**SAUSA300_0834 – D-isomer specific 2-hydroxyacid dehydrogenase, Staphylococcus aureus [A0A0H2XIS1]**

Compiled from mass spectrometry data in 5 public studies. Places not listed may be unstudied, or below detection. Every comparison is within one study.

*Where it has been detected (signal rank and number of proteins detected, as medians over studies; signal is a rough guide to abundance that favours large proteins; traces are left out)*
• cultured cells [no. 620 of 1500 (5 studies, 560 to 750)]

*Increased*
• 16 h vs 3 h of growth, in cells of Staphylococcus aureus USA300 LAC grown in TSB: 1.6-fold (n=4)
• growth on bovine serum vs growth on BHI, in Staphylococcus aureus JE2 (MRSA) cultures grown on agar: 2.5-fold (n=5)
• growth in milk vs growth on BHI, in Staphylococcus aureus JE2 (MRSA) cultures grown on agar: 3.5-fold (n=5)

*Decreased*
• 6 µM L15 (5 h) vs DMSO, in Staphylococcus aureus USA300 Lac (JE2) cells: 2.4-fold (n=4)